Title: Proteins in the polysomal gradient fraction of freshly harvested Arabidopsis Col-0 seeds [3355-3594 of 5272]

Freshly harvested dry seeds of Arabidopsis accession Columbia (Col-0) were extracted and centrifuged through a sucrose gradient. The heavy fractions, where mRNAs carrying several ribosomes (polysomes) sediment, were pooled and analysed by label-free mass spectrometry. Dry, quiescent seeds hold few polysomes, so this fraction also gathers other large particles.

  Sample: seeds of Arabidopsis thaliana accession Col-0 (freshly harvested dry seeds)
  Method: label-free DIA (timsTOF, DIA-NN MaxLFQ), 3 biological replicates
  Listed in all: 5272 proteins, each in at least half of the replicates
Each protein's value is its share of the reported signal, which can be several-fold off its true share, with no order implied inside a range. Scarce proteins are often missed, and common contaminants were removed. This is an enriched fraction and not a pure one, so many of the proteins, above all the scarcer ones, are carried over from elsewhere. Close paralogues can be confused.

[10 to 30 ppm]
gene	name
AAE16	Probable acyl-activating enzyme 16, chloroplastic
ABC1K7	Protein ACTIVITY OF BC1 COMPLEX KINASE 7, chloroplastic
ABCB20	ABC transporter B family member 20
ABCG15/ABCG12	ABC transporter G family member 15
ACR1	ACT domain-containing protein ACR1
AHL25	AT-hook motif nuclear-localized protein 25
AKR4C9	NADPH-dependent aldo-keto reductase, chloroplastic
AMY1	Alpha-amylase 1
ANN6	Annexin D6
APUM24	Pumilio homolog 24
APXS	L-ascorbate peroxidase S, chloroplastic/mitochondrial
ASMT	Acetylserotonin O-methyltransferase
At1g06470	Probable sugar phosphate/phosphate translocator At1g06470
At1g08110	Lactoylglutathione lyase
At1g08700	Presenilin-like protein At1g08700
At1g10310	NADPH-dependent pterin aldehyde reductase
At1g11940	Core-2/I-branching beta-1,6-N-acetylglucosaminyltransferase family protein
At1g22410	Phospho-2-dehydro-3-deoxyheptonate aldolase
At1g28350	Tyrosine--tRNA ligase 2, cytoplasmic
At1g32710	Putative cytochrome c oxidase subunit 6b-like
At1g44770	At1g44770
At1g45150	Alpha-1,6-mannosyl-glycoprotein 2-beta-N-acetylglucosaminyltransferase
At1g47840	Hexokinase-like 1 protein
At1g48100	Polygalacturonase At1g48100
At1g48750	Bifunctional inhibitor/lipid-transfer protein/seed storage 2S albumin superfamily protein
At1g54730	Sugar transporter ERD6-like 5
At1g64430	Pentatricopeptide repeat (PPR) superfamily protein
At1g66070	Eukaryotic translation initiation factor 3 subunit J
At1g71350	Eukaryotic translation initiation factor SUI1 family protein
At1g71810	Uncharacterized aarF domain-containing protein kinase At1g71810, chloroplastic
At1g72175	E3 ubiquitin-protein ligase RNF170
At1g73230	Nascent polypeptide-associated complex subunit beta
At2g01220	Nucleotidylyl transferase superfamily protein
At2g03640	Nuclear transport factor 2 (NTF2) family protein with RNA binding (RRM-RBD-RNP motifs) domain-containing protein
At2g17972	Expressed protein
At2g18630	UPF0496 protein At2g18630
At2g18900	Transducin/WD40 repeat-like superfamily protein
At2g20050/At2g20040	Protein phosphatase 2C and cyclic nucleotide-binding/kinase domain-containing protein
At2g43540	At2g43540
At2g46890	3-oxo-5-alpha-steroid 4-dehydrogenase (DUF1295)
At2g47780	REF/SRPP-like protein At2g47780
At3g01130	ATP synthase E chain
At3g03060	P-loop containing nucleoside triphosphate hydrolases superfamily protein
At3g04150	Putative germin-like protein subfamily 1 member 2
At3g07300	Translation initiation factor eIF2B subunit beta
At3g10250	AT3G10250 protein
At3g15590	Pentatricopeptide repeat-containing protein At3g15590, mitochondrial
At3g22980	Elongation factor-like 1
At3g23540	Alpha/beta-Hydrolases superfamily protein
At3g28790	Transmembrane protein, putative (DUF1216)
At3g32930	6,7-dimethyl-8-ribityllumazine synthase
At3g45770	Enoyl-[acyl-carrier-protein] reductase, mitochondrial
At3g54290	At3g54290
At3g60450	Phosphoglycerate mutase family protein
At3g63540	Thylakoid lumenal 19 kDa protein, chloroplastic
At4g01210	Glycosyl transferase family 1 protein
At4g09580	Uncharacterized membrane protein At4g09580
At4g09670	Uncharacterized oxidoreductase At4g09670
At4g13270	At4g13270
At4g23540	ARM repeat superfamily protein
At4g24930	Thylakoid lumenal 17.9 kDa protein, chloroplastic
At4g27020	AT4g27020/F10M23_360
At4g30990	ARM repeat superfamily protein
At4g36180	Probable LRR receptor-like serine/threonine-protein kinase At4g36180
At4g38370	Phosphoglycerate mutase family protein
At5g14790	ARM repeat superfamily protein
At5g17570	At5g17570
At5g18200	ADP-glucose phosphorylase
At5g23250	Succinate--CoA ligase [ADP-forming] subunit alpha-2, mitochondrial
At5g40382	Putative cytochrome c oxidase subunit 5C-4
At5g42765	Plasma membrane fusion protein
At5g47540	Putative MO25-like protein At5g47540
At5g49580	Chaperone DnaJ-domain superfamily protein
At5g53140	Probable protein phosphatase 2C 76
ATG3	Autophagy-related protein 3
ATO	Splicing factor SF3a60 homolog
ATSEC23E	Protein transport protein SEC23
BAM1	Beta-amylase 1, chloroplastic
BFRUCT3	Acid beta-fructofuranosidase 3, vacuolar
BRM	ATP-dependent helicase BRM
ChlADR2	NADPH-dependent aldehyde reductase 2, chloroplastic
CHR11	ISWI chromatin-remodeling complex ATPase CHR11
CID4	Polyadenylate-binding protein-interacting protein 4
CLPP2	ATP-dependent Clp protease proteolytic subunit 2, mitochondrial
CLPS3	Protein CLP1 homolog
CM2	Chorismate mutase 2
CML35	Probable calcium-binding protein CML35
CNGC6/CNGC9	Probable cyclic nucleotide-gated ion channel 6
COI1	Coronatine-insensitive protein 1
CuAOzeta	Amine oxidase [copper-containing] zeta, peroxisomal
CUL3A	Cullin-3A
CUTA	Protein CutA, chloroplastic
CXXS1	Thioredoxin-like protein CXXS1
CYP21-1	Peptidyl-prolyl cis-trans isomerase CYP21-1
CYP26-2	Peptidyl-prolyl cis-trans isomerase CYP26-2, chloroplastic
CYP97C1	Carotene epsilon-monooxygenase, chloroplastic
CYS1	Cysteine proteinase inhibitor 1
DAAT	D-amino-acid transaminase, chloroplastic
DAP	LL-diaminopimelate aminotransferase, chloroplastic
DER2.1	Derlin-2.1
DGAT2	Diacylglycerol O-acyltransferase 2
DHDPS1	4-hydroxy-tetrahydrodipicolinate synthase 1, chloroplastic
DHNAT1	1,4-dihydroxy-2-naphthoyl-CoA thioesterase 1
DRT101	Phosphoacetylglucosamine mutase
EDA30	Protein EMBRYO SAC DEVELOPMENT ARREST 30
EMB3004	Bifunctional 3-dehydroquinate dehydratase/shikimate dehydrogenase, chloroplastic
ENP1	Bystin
F19C24.19	At1g51580
F23O10.17	At1g69250
F24M12.50	At3g51010
FAHD1	Oxaloacetate tautomerase FAHD1, mitochondrial
FGT1	Protein FORGETTER 1
FKFBP	6-phosphofructo-2-kinase/fructose-2,6-bisphosphatase
FLU	Protein FLUORESCENT IN BLUE LIGHT, chloroplastic
FUT12	Putative fucosyltransferase-like protein
GATB	Glutamyl-tRNA(Gln) amidotransferase subunit B, chloroplastic/mitochondrial
GCL1	LanC-like protein GCL1
GLCNAC1PUT2/GLCNAC1PUT1	UDP-N-acetylglucosamine diphosphorylase 2
GLO1/GLO2	Glycolate oxidase 1
GNT2	Alpha-1,6-mannosyl-glycoprotein 2-beta-N-acetylglucosaminyltransferase
GPP2	(DL)-glycerol-3-phosphatase 2
GSTU9	Glutathione S-transferase U9
HAG3	Elongator complex protein 3
HCC1	Protein SCO1 homolog 1, mitochondrial
HMGA	HMG-Y-related protein A
HPD	4-hydroxyphenylpyruvate dioxygenase
ICDH	Peroxisomal isocitrate dehydrogenase [NADP]
IDH2/IDH1	Isocitrate dehydrogenase [NAD] regulatory subunit 2, mitochondrial
IDH5	Isocitrate dehydrogenase [NAD] catalytic subunit 5, mitochondrial
IDH6	Isocitrate dehydrogenase [NAD] catalytic subunit 6, mitochondrial
ILL4	IAA-amino acid hydrolase ILR1-like 4
KIWI	RNA polymerase II transcriptional coactivator KIWI
KMS1	Vacuole membrane protein KMS1
LACS7	Long chain acyl-CoA synthetase 7, peroxisomal
LAMP1	Probable glutamate carboxypeptidase LAMP1
LARP1A	La-related protein 1A
LIG1	DNA ligase 1
LOX1	Linoleate 9S-lipoxygenase 1
LPA1	Protein LOW PSII ACCUMULATION 1, chloroplastic
LTA3	Dihydrolipoyllysine-residue acetyltransferase component 1 of pyruvate dehydrogenase complex, mitochondrial
MAP2B	Methionine aminopeptidase 2B
MBG8.14	Inositol-1,4,5-trisphosphate 5-phosphatase
MED18	Mediator of RNA polymerase II transcription subunit 18
MIP2	MAG2-interacting protein 2
MIRO2	Mitochondrial Rho GTPase 2
ML5	Protein MEI2-like 5
MMG4.12	Eukaryotic aspartyl protease family protein
MNA5.1	LMBR1-like membrane protein
MNB8.13	Large ribosomal subunit protein bL9c
MTG10.17	ATP-dependent Clp protease ATP-binding subunit
MUD12.5	At5g40080
NAP1;3	Nucleosome assembly protein 1;3
NDA1	Internal alternative NAD(P)H-ubiquinone oxidoreductase A1, mitochondrial
NFD5	Small ribosomal subunit protein mS77 (rPPR2)
NOL	Chlorophyll(ide) b reductase NOL, chloroplastic
NPF3.1	Protein NRT1/ PTR FAMILY 3.1
NRPA2	DNA-directed RNA polymerase I subunit 2
NRPB9A	DNA-directed RNA polymerases II, IV and V subunit 9A
NRPD4	DNA-directed RNA polymerases IV and V subunit 4
NTMC2T51	At1g50260
NTMC2T62	Calcium-dependent lipid-binding (CaLB domain) family protein
NTP8	Nucleotidyltransferase
NUP93A	Nuclear pore complex protein NUP93A
OFUT13	O-fucosyltransferase 13
OFUT36	O-fucosyltransferase 36
OMR1	Threonine dehydratase biosynthetic, chloroplastic
PAH1	Phosphatidate phosphatase PAH1
PAM71-HL	Protein PAM71-homolog, chloroplastic
PANK2	Pantothenate kinase 2
PARP1	Poly [ADP-ribose] polymerase 1
PAT07	Probable protein S-acyltransferase 7
PAWH2	Tryptophan RNA-binding attenuator protein-like protein
PDF1A	Peptide deformylase 1A, chloroplastic/mitochondrial
PEP	RNA-binding KH domain-containing protein PEPPER
PHOT1	Phototropin-1
PICC	Early endosome antigen
PIMT2	Protein-L-isoaspartate O-methyltransferase 2
PLR3	Probable pinoresinol-lariciresinol reductase 3
PME1	Pectinesterase 1
PME6	Probable pectinesterase/pectinesterase inhibitor 6
PPC6-1	Probable protein phosphatase 2C 33
PRF2	Profilin-2
PRL1	Protein pleiotropic regulatory locus 1
PRS1/PRS2	Ribose-phosphate pyrophosphokinase 1, chloroplastic
PSD	Exportin-T
PSD1	Phosphatidylserine decarboxylase proenzyme 1, mitochondrial
PTAC14	Protein PLASTID TRANSCRIPTIONALLY ACTIVE 14
PUMY	Pseudouridine-5'-phosphate glycosidase
PUX8	Plant UBX domain-containing protein 8
QSOX1	Sulfhydryl oxidase 1
RABA1D	Ras-related protein RABA1d
RANBP1B	Ran-binding protein 1 homolog b
REC2	Protein REDUCED CHLOROPLAST COVERAGE 2
RH51	DEAD-box ATP-dependent RNA helicase 51
rpl32	Large ribosomal subunit protein bL32c
RPL7A	Large ribosomal subunit protein uL30z
RPS4	Small ribosomal subunit protein uS4m
RPS9	Small ribosomal subunit protein uS9c
RUS2	Protein root UVB sensitive 2, chloroplastic
S-ACP-DES2	Stearoyl-[acyl-carrier-protein] 9-desaturase 2, chloroplastic
SAD2	Importin beta-like SAD2
SCPL50	Serine carboxypeptidase-like 50
SDJ2	Chaperone DnaJ-domain superfamily protein
SECA1	Protein translocase subunit SECA1, chloroplastic
SKIP16	F-box protein SKIP16
SRFR1	Suppressor of RPS4-RLD 1
SSL6	Protein STRICTOSIDINE SYNTHASE-LIKE 6
STA1	Protein STABILIZED1
SUO	Protein SUO
T16K5.230	Glycosyl hydrolase family protein 43
T18D12_110	Initiation factor 4F subunit (DUF1350)
T20N10_10	Ribosomal protein L1p/L10e family
T31B5_130	Uncharacterized protein At5g13310
T9C5.90	Uncharacterized protein T9C5.90
TBL18	Protein trichome birefringence-like 18
TBL2	Protein trichome birefringence-like 2
TDX	TPR repeat-containing thioredoxin TDX
TIC	Protein TIME FOR COFFEE
TIC32	Short-chain dehydrogenase TIC 32, chloroplastic
TL17	Thylakoid lumenal 17.4 kDa protein, chloroplastic
TPS10	Probable alpha,alpha-trehalose-phosphate synthase [UDP-forming] 10
TPS5	Alpha,alpha-trehalose-phosphate synthase [UDP-forming] 5
TRE1	Trehalase
TUBB8	Tubulin beta-8 chain
UBC30	Ubiquitin-conjugating enzyme E2 30
UGT76E12	Flavonol 3-O-glucosyltransferase UGT76E12
URE	Urease
UTR6	CMP-sialic acid transporter 3
VIR	Protein virilizer homolog
VPS15	Serine/threonine-protein kinase VPS15
VPS2.1	Vacuolar protein sorting-associated protein 2 homolog 1
VPS45	Vacuolar protein sorting-associated protein 45 homolog
VSP1	Vegetative storage protein 1
WDL5	Protein WVD2-like 5
WDR12	Ribosome biogenesis protein WDR12 homolog
WHY1	Single-stranded DNA-binding protein WHY1, chloroplastic
WRKY1	WRKY transcription factor 1
XLG3	Extra-large guanine nucleotide-binding protein 3
XLT2	Xyloglucan galactosyltransferase XLT2
XYLT	Beta-1,2-xylosyltransferase